Title: Dtymk, dTMP kinase in Rattus norvegicus

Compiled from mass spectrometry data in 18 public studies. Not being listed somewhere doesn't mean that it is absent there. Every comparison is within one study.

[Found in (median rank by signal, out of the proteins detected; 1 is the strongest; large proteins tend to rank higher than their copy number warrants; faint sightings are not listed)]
- thymus — #720 of 3800 (1 study)
- heart primordium — #1600 of 7200 (1 study)
- astrocytes — #1800 of 3700 (1 study)
- R28 cells — #2000 of 4200 (1 study)
- RCS cells — #1900 of 3400 (1 study)
- primitive heart tube — #2800 of 7100 (1 study)
- cultured neuronal cells — #2600 of 6300 (1 study)
- PC12 cells — #2100 of 3700 (2 studies, 1800 to 2300)
- spermatids — #2300 of 4200 (1 study)
- kidney — #3800 of 7600 (2 studies, 3700 to 3900)
- INS-1 cells — #3100 of 5000 (1 study)
- spermatocytes — #2900 of 4300 (1 study)
- cerebellum molecular layer — #3200 of 5100 (1 study)
- bone marrow mesenchymal stromal cells — #4100 of 7300 (1 study)
- INS-1E cells — #5900 of 10000 (1 study)
- hippocampus — #5600 of 8500 (2 studies, 5600 to 5700)

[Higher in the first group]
- Tbx18 transduction vs GFP transduction, in neonatal rat ventricular myocytes in culture: 1.3× (n=5)